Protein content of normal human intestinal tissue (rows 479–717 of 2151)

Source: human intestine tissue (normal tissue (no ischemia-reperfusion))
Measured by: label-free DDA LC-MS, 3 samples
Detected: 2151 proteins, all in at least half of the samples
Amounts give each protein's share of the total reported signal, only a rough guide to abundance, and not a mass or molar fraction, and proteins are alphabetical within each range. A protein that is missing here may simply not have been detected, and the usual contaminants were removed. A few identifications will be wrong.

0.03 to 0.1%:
AGR3 (Anterior gradient protein 3); AKR1A1 (Aldo-keto reductase family 1 member A1); APRT (Adenine phosphoribosyltransferase); ARF4 (ADP-ribosylation factor 4); ATP5ME (ATP synthase F(0) complex subunit e, mitochondrial); CAMP (Cathelicidin antimicrobial peptide); CAPZA2 (F-actin-capping protein subunit alpha-2); CHGB (Secretogranin-1); CISD2 (CDGSH iron-sulfur domain-containing protein 2); CKMT1A (Creatine kinase U-type, mitochondrial); CMBL (Carboxymethylenebutenolidase homolog); CNBP (CCHC-type zinc finger nucleic acid binding protein); COA6 (Cytochrome c oxidase assembly factor 6 homolog); CPPED1 (Serine/threonine-protein phosphatase CPPED1).
CRYL1 (Lambda-crystallin homolog); CYBRD1 (Plasma membrane ascorbate-dependent reductase CYBRD1); DSG2 (Desmoglein-2); EDF1 (Endothelial differentiation-related factor 1); ERH (Enhancer of rudimentary homolog); ESPN (Espin); ETFB (Electron transfer flavoprotein subunit beta); EWSR1 (RNA-binding protein EWS); FAM162A (Protein FAM162A); FKBP3 (Peptidyl-prolyl cis-trans isomerase FKBP3); FLNB (Filamin-B); GDI2 (Rab GDP dissociation inhibitor beta); GLOD4 (Glyoxalase domain-containing protein 4); GOT1 (Aspartate aminotransferase, cytoplasmic).
HMGN3 (High mobility group nucleosome-binding domain-containing protein 3); HNRNPA1/HNRNPA1L2 (Heterogeneous nuclear ribonucleoprotein A1); HSP90AB1 (Heat shock protein HSP 90-beta); HSPB7 (Heat shock protein beta-7); IGHG4 (Immunoglobulin heavy constant gamma 4); ITGB1 (Integrin beta-1); JPT2 (Jupiter microtubule associated homolog 2); KHK (Ketohexokinase); LAD1 (Ladinin-1); LCP1 (Plastin-2); LRG1 (Leucine-rich alpha-2-glycoprotein); MANF (Mesencephalic astrocyte-derived neurotrophic factor); MRPL12 (Large ribosomal subunit protein bL12m); MT-CO2 (Cytochrome c oxidase subunit 2).
MTDH (Protein LYRIC); MTPN (Myotrophin); NDUFS4 (NADH dehydrogenase [ubiquinone] iron-sulfur protein 4, mitochondrial); OAT (Ornithine aminotransferase, mitochondrial); PCBP1 (Poly(rC)-binding protein 1); PDIA4 (Protein disulfide-isomerase A4); PGRMC2 (Membrane-associated progesterone receptor component 2); PLCB3 (1-phosphatidylinositol 4,5-bisphosphate phosphodiesterase beta-3); PNP (Purine nucleoside phosphorylase); PPA1 (Inorganic pyrophosphatase); PSMD9 (26S proteasome non-ATPase regulatory subunit 9); PSME2 (Proteasome activator complex subunit 2); PTGES3 (Prostaglandin E synthase 3); RAB6A/RAB6B (Ras-related protein Rab-6A).
RPL31 (Large ribosomal subunit protein eL31); RPS14 (Small ribosomal subunit protein uS11); S100A13 (Protein S100-A13); SLC2A5 (Solute carrier family 2, facilitated glucose transporter member 5); SLIRP (SRA stem-loop-interacting RNA-binding protein, mitochondrial); SLMAP (Sarcolemmal membrane-associated protein); SNAP23 (Synaptosomal-associated protein 23); SNCG (Gamma-synuclein); SPTAN1 (Spectrin alpha chain, non-erythrocytic 1); STIP1 (Stress-induced-phosphoprotein 1); STX12 (Syntaxin-12); TFAM (Transcription factor A, mitochondrial); TPP1 (Tripeptidyl-peptidase 1); TPT1 (Translationally-controlled tumor protein).
VAMP8 (Vesicle-associated membrane protein 8); VAPB (Vesicle-associated membrane protein-associated protein B/C); YWHAH (14-3-3 protein eta); ZC3HAV1 (Zinc finger CCCH-type antiviral protein 1); ZYX (Zyxin).

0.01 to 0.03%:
AAMDC (Mth938 domain-containing protein); ABHD14B (Putative protein-lysine deacylase ABHD14B); ACAA2 (3-ketoacyl-CoA thiolase, mitochondrial); ACAT1 (Acetyl-CoA acetyltransferase, mitochondrial); ACE2 (Angiotensin-converting enzyme 2); ADD1 (Alpha-adducin); AGMAT (Guanidino acid hydrolase, mitochondrial); AHCY (Adenosylhomocysteinase).
ALDH2 (Aldehyde dehydrogenase, mitochondrial); ALDOC (Fructose-bisphosphate aldolase C); APOB (Apolipoprotein B-100); ARPC1B (Actin-related protein 2/3 complex subunit 1B); ASAH1 (Acid ceramidase); ASPN (Asporin); ATOX1 (Copper transport protein ATOX1); BST2 (Bone marrow stromal antigen 2).
C4B (Complement C4-B); CAPNS1 (Calpain small subunit 1); CAPRIN1 (Caprin-1); CAPZA1 (F-actin-capping protein subunit alpha-1); CAPZB (F-actin-capping protein subunit beta); CD47 (Leukocyte surface antigen CD47); CD9 (CD9 antigen); CDHR2 (Cadherin-related family member 2).
CDHR5 (Cadherin-related family member 5); CEACAM1 (Cell adhesion molecule CEACAM1); CFB (Complement factor B); CFH (Complement factor H); CGN (Cingulin); CHCHD3 (MICOS complex subunit MIC19); CKAP4 (Cytoskeleton-associated protein 4); CLINT1 (Clathrin interactor 1).
CMA1 (Chymase); CNN3 (Calponin-3); CNPY2 (Protein canopy homolog 2); COL3A1 (Collagen alpha-1(III) chain); CPA3 (Mast cell carboxypeptidase A); CSTB (Cystatin-B); CTNNA1 (Catenin alpha-1); CWC15 (Spliceosome-associated protein CWC15 homolog).
DBNL (Drebrin-like protein); DDAH1 (N(G),N(G)-dimethylarginine dimethylaminohydrolase 1); DDRGK1 (DDRGK domain-containing protein 1); DEK (Protein DEK); DHRS11 (Dehydrogenase/reductase SDR family member 11); DLD (Dihydrolipoyl dehydrogenase, mitochondrial); DYNLRB1 (Dynein light chain roadblock-type 1); EEA1 (Early endosome antigen 1).
EEF1D (Elongation factor 1-delta); EIF1/EIF1B (Eukaryotic translation initiation factor 1); EIF3J (Eukaryotic translation initiation factor 3 subunit J); EPB41L2 (Band 4.1-like protein 2); EPHX1 (Epoxide hydrolase 1); F2 (Prothrombin); F9 (Coagulation factor IX); FAU (Ubiquitin-like FUBI-ribosomal protein eS30 fusion protein).
FTH1 (Ferritin heavy chain); GATD3 (Glutamine amidotransferase-like class 1 domain-containing protein 3, mitochondrial); GNB1 (Guanine nucleotide-binding protein G(I)/G(S)/G(T) subunit beta-1); GOLIM4 (Golgi integral membrane protein 4); GOT2 (Aspartate aminotransferase, mitochondrial); GPX3 (Glutathione peroxidase 3); GSR (Glutathione reductase, mitochondrial); GSTK1 (Glutathione S-transferase kappa 1).
HADH (Hydroxyacyl-coenzyme A dehydrogenase, mitochondrial); HADHA (Trifunctional enzyme subunit alpha, mitochondrial); HCLS1 (Hematopoietic lineage cell-specific protein); HECTD3 (E3 ubiquitin-protein ligase HECTD3); HEPH (Hephaestin); HMGA1 (High mobility group protein HMG-I/HMG-Y); HMGN5 (High mobility group nucleosome-binding domain-containing protein 5); HNRNPU (Heterogeneous nuclear ribonucleoprotein U).
HRG (Histidine-rich glycoprotein); HSPA9 (Stress-70 protein, mitochondrial); IGLV3-19 (Immunoglobulin lambda variable 3-19); IST1 (IST1 homolog); ITIH1 (Inter-alpha-trypsin inhibitor heavy chain H1); ITIH2 (Inter-alpha-trypsin inhibitor heavy chain H2); KRT18 (Keratin, type I cytoskeletal 18); LAMP1 (Lysosome-associated membrane glycoprotein 1).
LAP3 (Cytosol aminopeptidase); LIMA1 (LIM domain and actin-binding protein 1); LMO7 (LIM domain only protein 7); LTF (Lactotransferrin); LYZ (Lysozyme C); LZIC (Protein LZIC); MCFD2 (Multiple coagulation factor deficiency protein 2); MLN (Promotilin).
MVP (Major vault protein); NACA (Nascent polypeptide-associated complex subunit alpha, muscle-specific form); NME2 (Nucleoside diphosphate kinase B); NUTF2 (Nuclear transport factor 2); PBLD (Phenazine biosynthesis-like domain-containing protein); PCYT1A (Choline-phosphate cytidylyltransferase A); PDCD6IP (Programmed cell death 6-interacting protein); PDZK1/PDZK1P1 (Na(+)/H(+) exchange regulatory cofactor NHE-RF3).
PFKP (ATP-dependent 6-phosphofructokinase, platelet type); PGM1 (Phosphoglucomutase-1); PGM5 (Phosphoglucomutase-like protein 5); PPL (Periplakin); PPP1R12A (Protein phosphatase 1 regulatory subunit 12A); PPP3R1 (Calcineurin subunit B type 1); PRDX4 (Peroxiredoxin-4); PSMA1 (Proteasome subunit alpha type-1).
RAB14 (Ras-related protein Rab-14); RAB2A (Ras-related protein Rab-2A); RABL6 (Rab-like protein 6); RAC1/RAC3 (Ras-related C3 botulinum toxin substrate 1); RAN (GTP-binding nuclear protein Ran); RAP1A (Ras-related protein Rap-1A); REEP5 (Receptor expression-enhancing protein 5); RNH1 (Ribonuclease inhibitor).
RPL12 (Large ribosomal subunit protein uL11); RPL17 (Large ribosomal subunit protein uL22); RPL19 (Large ribosomal subunit protein eL19); RPL23 (Large ribosomal subunit protein uL14); RPL4 (Large ribosomal subunit protein uL4); RPL5 (Large ribosomal subunit protein uL18); RPL6 (Large ribosomal subunit protein eL6); RPL8 (Large ribosomal subunit protein uL2).
RPS12 (Small ribosomal subunit protein eS12); RPS15 (Small ribosomal subunit protein uS19); RPS18 (Small ribosomal subunit protein uS13); RPS20 (Small ribosomal subunit protein uS10); RPS26/RPS26P11 (Small ribosomal subunit protein eS26); RPS3A (Small ribosomal subunit protein eS1); RPSA (Small ribosomal subunit protein uS2); RTN4 (Reticulon-4).
S100A16 (Protein S100-A16); SARG (Specifically androgen-regulated gene protein); SERPINB6 (Serpin B6); SERPINC1 (Antithrombin-III); SF1 (Splicing factor 1); SF3B2 (Splicing factor 3B subunit 2); SFPQ (Splicing factor, proline- and glutamine-rich); SLC25A3 (Solute carrier family 25 member 3).
SLC3A2 (Amino acid transporter heavy chain SLC3A2); SLC4A1 (Band 3 anion transport protein); SMAP (Small acidic protein); SMTN (Smoothelin); SNCA (Alpha-synuclein); SRI (Sorcin); SRRM2 (Serine/arginine repetitive matrix protein 2); ST13/ST13P5/ST13P4 (Hsc70-interacting protein).
STMN1 (Stathmin); STX7 (Syntaxin-7); SUCLG2 (Succinate--CoA ligase [GDP-forming] subunit beta, mitochondrial); SUMF2 (Inactive C-alpha-formylglycine-generating enzyme 2); TALDO1 (Transaldolase); TGOLN2 (Trans-Golgi network integral membrane protein 2); TIMM13 (Mitochondrial import inner membrane translocase subunit Tim13); TMA7 (Translation machinery-associated protein 7).
TNKS1BP1 (182 kDa tankyrase-1-binding protein); TNXB (Tenascin-X); TUFM (Elongation factor Tu, mitochondrial); UBE2N/UBE2NL (Ubiquitin-conjugating enzyme E2 N); UBQLN1 (Ubiquilin-1); VAPA (Vesicle-associated membrane protein-associated protein A); VASP (Vasodilator-stimulated phosphoprotein); VDAC1 (Non-selective voltage-gated ion channel VDAC1).
WARS1 (Tryptophan--tRNA ligase, cytoplasmic); WDR1 (WD repeat-containing protein 1); XPNPEP2 (Xaa-Pro aminopeptidase 2); ZNF207 (BUB3-interacting and GLEBS motif-containing protein ZNF207).